ARPC4 – Actin-related protein 2/3 complex subunit 4, Cavia porcellus

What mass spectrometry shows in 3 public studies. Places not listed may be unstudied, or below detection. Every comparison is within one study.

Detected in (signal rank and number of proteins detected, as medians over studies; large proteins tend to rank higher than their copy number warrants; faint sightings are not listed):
* cochlea  #470 of 1300 (1 study)
* sclera  #1100 of 6100 (1 study)
* choroid  #1300 of 6700 (1 study)
* retina  #1500 of 6600 (1 study)

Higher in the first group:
* left ventricle free wall of guinea pig hearts; aortic constriction plus isoproterenol heart failure vs sham control: 1.3x (n=4)